== 40S ribosomal protein S4 (Os01g0358400), Oryza sativa ==

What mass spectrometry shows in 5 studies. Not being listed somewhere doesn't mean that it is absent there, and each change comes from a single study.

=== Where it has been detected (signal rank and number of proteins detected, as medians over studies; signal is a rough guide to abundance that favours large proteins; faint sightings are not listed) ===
- seedling | rank 91 of 4200 (1 study)
- shoot | rank 140 of 4300 (1 study)
- shoot (Oryza sativa with Rhizoctonia solani) | rank 140 of 4300 (1 study)
- seed | rank 950 of 6000 (1 study)
- leaf | rank 1400 of 7000 (2 studies, 310 to 2400)

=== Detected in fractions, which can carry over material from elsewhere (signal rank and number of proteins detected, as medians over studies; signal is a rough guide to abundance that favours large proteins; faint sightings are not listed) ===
- shoot, extracellular vesicles | rank 70 of 3900 (1 study)
- shoot, extracellular vesicles (Oryza sativa with Rhizoctonia solani) | rank 120 of 3300 (1 study)
- mature grain, starch granules | rank 170 of 1200 (1 study)

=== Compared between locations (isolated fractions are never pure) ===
- seed vs leaf, in Oryza sativa: 3.6-fold higher (n=3)